== EF-hand domain-containing family member C2 (TCDM_10216) in Trypanosoma cruzi [V5D3X9] ==

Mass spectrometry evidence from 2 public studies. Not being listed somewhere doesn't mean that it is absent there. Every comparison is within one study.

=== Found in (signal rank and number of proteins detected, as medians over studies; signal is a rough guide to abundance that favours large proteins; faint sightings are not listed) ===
- cultured cells: #940 of 3400 (2 studies, 930 to 940)
- cultured cells (Trypanosoma cruzi with Rattus norvegicus): #1600 of 3100 (1 study)

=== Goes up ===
- Trypanosoma cruzi Sylvio X10 metacyclic trypomastigotes purified from culture vs Trypanosoma cruzi Sylvio X10 epimastigotes from axenic culture | metacyclic trypomastigotes vs epimastigotes | 2-fold (n=4)